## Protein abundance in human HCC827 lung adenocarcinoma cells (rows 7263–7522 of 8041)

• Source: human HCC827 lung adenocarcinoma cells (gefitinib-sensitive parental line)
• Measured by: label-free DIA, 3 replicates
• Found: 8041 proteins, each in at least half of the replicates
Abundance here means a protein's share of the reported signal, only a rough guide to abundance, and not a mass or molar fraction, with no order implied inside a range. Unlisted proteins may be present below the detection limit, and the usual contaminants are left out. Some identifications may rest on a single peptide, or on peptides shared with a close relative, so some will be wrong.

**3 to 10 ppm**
gene,protein_name
ACP5,Tartrate-resistant acid phosphatase type 5
ACVR1,Activin receptor type-1
ADCY3,Adenylate cyclase type 3
ADNP2,Activity-dependent neuroprotector homeobox protein 2
AGTPBP1,Cytosolic carboxypeptidase 1
ANKRD49,Ankyrin repeat domain-containing protein 49
ARHGAP26,Rho GTPase-activating protein 26
ARHGAP32,Rho GTPase-activating protein 32
ATF6,Cyclic AMP-dependent transcription factor ATF-6 alpha
BLOC1S5,Biogenesis of lysosome-related organelles complex 1 subunit 5
BRI3,Membrane protein BRI3
BTBD8,BTB/POZ domain-containing protein 8
C16orf87,UPF0547 protein C16orf87
C19orf12,Protein C19orf12
C19orf47,Uncharacterized protein C19orf47
C8orf76,Uncharacterized protein C8orf76
CCDC102A,Coiled-coil domain-containing protein 102A
CCDC126,Coiled-coil domain-containing protein 126
CCNQ,Cyclin-Q
CD99L2,CD99 antigen-like protein 2
CDR2L,Cerebellar degeneration-related protein 2-like
CEP20,Centrosomal protein 20
CMTM3,CKLF-like MARVEL transmembrane domain-containing protein 3
COA8,Cytochrome c oxidase assembly factor 8
COPRS,Coordinator of PRMT5 and differentiation stimulator
CRIM1,Cysteine-rich motor neuron 1 protein
CST6,Cystatin-M
CTIF,CBP80/20-dependent translation initiation factor
DEPDC1B,DEP domain-containing protein 1B
DGKZ,Diacylglycerol kinase zeta
DPY19L3,Protein C-mannosyl-transferase DPY19L3
DYM,Dymeclin
E2F3,Transcription factor E2F3
EPC1,Enhancer of polycomb homolog 1
EVI5,Ecotropic viral integration site 5 protein homolog
EVL,Ena/VASP-like protein
FAM168A,Protein FAM168A
FAM234B,Protein FAM234B
FBRS,Probable fibrosin-1
FBXO5,F-box only protein 5
FBXW5,F-box/WD repeat-containing protein 5
FCRLA,Fc receptor-like A
FER,Tyrosine-protein kinase Fer
GATAD1,GATA zinc finger domain-containing protein 1
GET1,Guided entry of tail-anchored proteins factor 1
GLI3,Transcriptional activator GLI3
GLRX2,"Glutaredoxin-2, mitochondrial"
GPR39,G-protein coupled receptor 39
GPRIN1,G protein-regulated inducer of neurite outgrowth 1
HMGXB4,HMG domain-containing protein 4
HS6ST2,Heparan-sulfate 6-O-sulfotransferase 2
IL10RB,Interleukin-10 receptor subunit beta
IRF5,Interferon regulatory factor 5
IRF6,Interferon regulatory factor 6
ITGB1BP1,Integrin beta-1-binding protein 1
JADE2,E3 ubiquitin-protein ligase Jade-2
KANK1,KN motif and ankyrin repeat domain-containing protein 1
KATNA1,Katanin p60 ATPase-containing subunit A1
KDM5A,Lysine-specific demethylase 5A
KLHL5,Kelch-like protein 5
LRP1,Prolow-density lipoprotein receptor-related protein 1
LSM5,U6 snRNA-associated Sm-like protein LSm5
LTBP3,Latent-transforming growth factor beta-binding protein 3
LUM,Lumican
LY96,Lymphocyte antigen 96
LYRM1,LYR motif-containing protein 1
MADD,MAP kinase-activating death domain protein
MAGEC2,Melanoma-associated antigen C2
MANSC1,MANSC domain-containing protein 1
MAP3K5,Mitogen-activated protein kinase kinase kinase 5
MARF1,Meiosis regulator and mRNA stability factor 1
MBD4,Methyl-CpG-binding domain protein 4
MEA1,Male-enhanced antigen 1
MOB3A,MOB kinase activator 3A
MPC1,Mitochondrial pyruvate carrier 1
MRPL42,Large ribosomal subunit protein mL42
MTFR1L,Mitochondrial fission regulator 1-like
MYBL2,Myb-related protein B
MYO10,Unconventional myosin-X
NCOA7,Nuclear receptor coactivator 7
PAK6,Serine/threonine-protein kinase PAK 6
PCDH7,Protocadherin-7
PCGF6,Polycomb group RING finger protein 6
PDCD7,Programmed cell death protein 7
PIAS3,E3 SUMO-protein ligase PIAS3
PIGL,N-acetylglucosaminyl-phosphatidylinositol de-N-acetylase
PIGN,GPI ethanolamine phosphate transferase 1
PITPNC1,Cytoplasmic phosphatidylinositol transfer protein 1
PLEKHB2,Pleckstrin homology domain-containing family B member 2
PNMA1,Paraneoplastic antigen Ma1
PNPLA2,Patatin-like phospholipase domain-containing protein 2
POMGNT2,"Protein O-linked-mannose beta-1,4-N-acetylglucosaminyltransferase 2"
PRKRIP1,PRKR-interacting protein 1
RNF216,E3 ubiquitin-protein ligase RNF216
RNLS,Renalase
RNPC3,RNA-binding region-containing protein 3
RWDD2B,RWD domain-containing protein 2B
SAYSD1,SAYSvFN domain-containing protein 1
SDC1,Syndecan-1
SERPINA10,Protein Z-dependent protease inhibitor
SESN2,Sestrin-2
SGTB,Small glutamine-rich tetratricopeptide repeat-containing protein beta
SIK3,Serine/threonine-protein kinase SIK3
SLC16A7,Monocarboxylate transporter 2
SLC25A32,Solute carrier family 25 member 32
SLC39A1,Zinc transporter ZIP1
SLCO3A1,Solute carrier organic anion transporter family member 3A1
SNX14,Sorting nexin-14
SOCS2,Suppressor of cytokine signaling 2
SP2,Transcription factor Sp2
SPIRE1,Protein spire homolog 1
SS18L2,SS18-like protein 2
SSBP3,Single-stranded DNA-binding protein 3
STON2,Stonin-2
TCF3,Transcription factor E2-alpha
TCTN3,Tectonic-3
TEC,Tyrosine-protein kinase Tec
TEDC1,Tubulin epsilon and delta complex protein 1
TMEM138,Transmembrane protein 138
TMEM258,Dolichyl-diphosphooligosaccharide--protein glycosyltransferase subunit TMEM258
TMEM260,Protein O-mannosyl-transferase TMEM260
TMEM65,Transmembrane protein 65
TNKS,Poly [ADP-ribose] polymerase tankyrase-1
TP63,Tumor protein 63
TPST2,Protein-tyrosine sulfotransferase 2
TRAF6,TNF receptor-associated factor 6
TRNAU1AP,tRNA selenocysteine 1-associated protein 1
TRPS1,Zinc finger transcription factor Trps1
TSEN2,tRNA-splicing endonuclease subunit Sen2
TSPAN9,Tetraspanin-9
UBE2D2,Ubiquitin-conjugating enzyme E2 D2
UBOX5,RING finger protein 37
UNC13B,Protein unc-13 homolog B
VOPP1,WW domain binding protein VOPP1
VPS37A,Vacuolar protein sorting-associated protein 37A
WDR62,WD repeat-containing protein 62
YOD1,Ubiquitin thioesterase OTU1
ZBTB17,Zinc finger and BTB domain-containing protein 17
ZDHHC13,Palmitoyltransferase ZDHHC13
ZDHHC7,Palmitoyltransferase ZDHHC7
ZNF524,Zinc finger protein 524
ZNF532,Zinc finger protein 532
ZNF639,Zinc finger protein 639
ZNF761,Zinc finger protein 761

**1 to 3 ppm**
gene_name,protein_name
ACTMAP,Actin maturation protease
ALG3,"Dol-P-Man:Man(5)GlcNAc(2)-PP-Dol alpha-1,3-mannosyltransferase"
APBB2,Amyloid beta precursor protein binding family B member 2
APLF,Aprataxin and PNK-like factor
ARL6,ADP-ribosylation factor-like protein 6
ATP2B2,Plasma membrane calcium-transporting ATPase 2
ATP7A,Copper-transporting ATPase 1
BAG1,BAG family molecular chaperone regulator 1
BBS7,BBSome complex member BBS7
BORCS8,BLOC-1-related complex subunit 8
BRF1,Transcription factor IIIB 90 kDa subunit
C2CD2L,Phospholipid transfer protein C2CD2L
CAMKMT,Calmodulin-lysine N-methyltransferase
CASP9,Caspase-9
CBX4,E3 SUMO-protein ligase CBX4
CCDC77,Coiled-coil domain-containing protein 77
CCNL1,Cyclin-L1
CENPX,Centromere protein X
CHST3,Carbohydrate sulfotransferase 3
CINP,Cyclin-dependent kinase 2-interacting protein
CNTN1,Contactin-1
COPS9,COP9 signalosome complex subunit 9
CYTH3,Cytohesin-3
DESI1,Desumoylating isopeptidase 1
DUS4L,tRNA-dihydrouridine(20a/20b) synthase [NAD(P)+]-like
EFEMP1,EGF-containing fibulin-like extracellular matrix protein 1
EIF1B,Eukaryotic translation initiation factor 1b
ELP5,Elongator complex protein 5
FAM118A,Protein FAM118A
FCHSD1,F-BAR and double SH3 domains protein 1
FOXJ3,Forkhead box protein J3
GAPDHS,"Glyceraldehyde-3-phosphate dehydrogenase, testis-specific"
GFOD2,Glucose-fructose oxidoreductase domain-containing protein 2
GLIPR2,Golgi-associated plant pathogenesis-related protein 1
GLIS3,Zinc finger protein GLIS3
GNA15,Guanine nucleotide-binding protein subunit alpha-15
GUSB,Beta-glucuronidase
HMG20B,SWI/SNF-related matrix-associated actin-dependent regulator of chromatin subfamily E member 1-related
HSPBAP1,HSPB1-associated protein 1
IFT20,Intraflagellar transport protein 20 homolog
INIP,SOSS complex subunit C
ITPKC,Inositol-trisphosphate 3-kinase C
JADE3,Protein Jade-3
KAT5,Histone acetyltransferase KAT5
MAML1,Mastermind-like protein 1
MAP4K2,Mitogen-activated protein kinase kinase kinase kinase 2
MED19,Mediator of RNA polymerase II transcription subunit 19
MEF2D,Myocyte-specific enhancer factor 2D
MINDY1,Ubiquitin carboxyl-terminal hydrolase MINDY-1
MINDY4,Probable ubiquitin carboxyl-terminal hydrolase MINDY-4
MLX,Max-like protein X
MOSPD1,Motile sperm domain-containing protein 1
MSL3,MSL complex subunit 3
MTFMT,"Methionyl-tRNA formyltransferase, mitochondrial"
MUS81,Structure-specific endonuclease subunit MUS81
NAPB,Beta-soluble NSF attachment protein
NECTIN4,Nectin-4
NFYA,Nuclear transcription factor Y subunit alpha
NPAT,Protein NPAT
NXT2,NTF2-related export protein 2
OAS1,2'-5'-oligoadenylate synthase 1
OASL,2'-5'-oligoadenylate synthase-like protein
OSTM1,Osteopetrosis-associated transmembrane protein 1
PAPOLG,Poly(A) polymerase gamma
PAQR4,Progestin and adipoQ receptor family member 4
PIAS1,E3 SUMO-protein ligase PIAS1
PLEKHA2,Pleckstrin homology domain-containing family A member 2
PLEKHN1,Pleckstrin homology domain-containing family N member 1
PMS2P11,Putative postmeiotic segregation increased 2-like protein 11
PRADC1,Protease-associated domain-containing protein 1
PRR14L,Protein PRR14L
PRXL2B,Prostamide/prostaglandin F synthase
PXK,PX domain-containing protein kinase-like protein
RAB15,Ras-related protein Rab-15
RFXAP,Regulatory factor X-associated protein
RNASEL,2-5A-dependent ribonuclease
RPS6KC1,Ribosomal protein S6 kinase delta-1
SDHAF3,"Succinate dehydrogenase assembly factor 3, mitochondrial"
SEPTIN6,Septin-6
SFR1,Swi5-dependent recombination DNA repair protein 1 homolog
SH2D5,SH2 domain-containing protein 5
SH3YL1,SH3 domain-containing YSC84-like protein 1
SHOC2,Leucine-rich repeat protein SHOC-2
SLC17A5,Sialin
SLC22A5,Organic cation/carnitine transporter 2
SLC39A6,Zinc transporter ZIP6
SNRK,SNF-related serine/threonine-protein kinase
SPIN4,Spindlin-4
SYDE2,Rho GTPase-activating protein SYDE2
TEPSIN,AP-4 complex accessory subunit Tepsin
TFPI,Tissue factor pathway inhibitor
TM4SF18,Transmembrane 4 L6 family member 18
TMBIM6,Bax inhibitor 1
TMCO4,Transmembrane and coiled-coil domain-containing protein 4
TMEM164,Transmembrane protein 164
TMEM39B,Transmembrane protein 39B
TMEM50A,Transmembrane protein 50A
TRAM2,Translocating chain-associated membrane protein 2
TYSND1,Peroxisomal leader peptide-processing protease
UBE3D,E3 ubiquitin-protein ligase E3D
UQCR11,Cytochrome b-c1 complex subunit 10
VCPKMT,Protein N-lysine methyltransferase METTL21D
WASHC2C,WASH complex subunit 2C
XRCC3,DNA repair protein XRCC3
ZBTB1,Zinc finger and BTB domain-containing protein 1
ZBTB14,Zinc finger and BTB domain-containing protein 14
ZBTB2,Zinc finger and BTB domain-containing protein 2
ZBTB40,Zinc finger and BTB domain-containing protein 40
ZDHHC17,Palmitoyltransferase ZDHHC17
ZHX1,Zinc fingers and homeoboxes protein 1
ZNF317,Zinc finger protein 317
ZNF335,Zinc finger protein 335
ZNF608,Zinc finger protein 608
ZNF627,Zinc finger protein 627
ZNF850,Zinc finger protein 850
ZZZ3,ZZ-type zinc finger-containing protein 3